# Dihydrofolate reductase (DHFR) in Sus scrofa

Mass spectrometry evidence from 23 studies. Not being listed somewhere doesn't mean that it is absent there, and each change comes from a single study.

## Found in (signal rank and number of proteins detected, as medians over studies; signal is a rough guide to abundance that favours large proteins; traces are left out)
pancreatic ductal organoids | rank 1000 of 8300 (1 study)
liver | rank 750 of 3700 (2 studies, 540 to 950)
peripheral blood mononuclear cells | rank 690 of 2800 (1 study)
endometrium | rank 970 of 5100 (1 study)
granulosa cells | rank 880 of 3700 (2 studies, 700 to 1100)
ileum | rank 900 of 3300 (1 study)
IPEC-J2 cells (Sus scrofa with Salmonella enterica) | rank 830 of 2100 (1 study)
distal colon | rank 1100 of 3200 (1 study)
breast | rank 890 of 2200 (1 study)
cecum | rank 1200 of 3500 (1 study)
jejunum | rank 1100 of 3500 (1 study)
kidney | rank 1200 of 3300 (1 study)
anterior pituitary cells | rank 1700 of 6400 (1 study)
airway leukocytes | rank 1100 of 2400 (1 study)
oocytes | rank 940 of 1700 (1 study)
IPEC-J2 cells | rank 1000 of 2000 (1 study)
pancreas | rank 1900 of 6500 (2 studies, 860 to 3000)
duodenum | rank 1500 of 3500 (1 study)
lung | rank 2000 of 4600 (1 study)
lung | rank 2300 of 6100 (1 study)
left ventricle | rank 2100 of 5000 (1 study)
right ventricle | rank 2200 of 5000 (1 study)
right atrium | rank 2400 of 5200 (1 study)
left atrium | rank 2500 of 5200 (1 study)
lung lower lobe | rank 2100 of 3200 (1 study)
heart left ventricle | rank 2200 of 3500 (1 study)
caudate nucleus | rank 3100 of 5100 (1 study)
cerebral cortex | rank 3200 of 4600 (1 study)

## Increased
skeletal muscle (tibialis cranialis) of 3.5-month-old pigs; Duchenne muscular dystrophy model (DMD exon 52 deletion) vs wild type: 3× (n=3)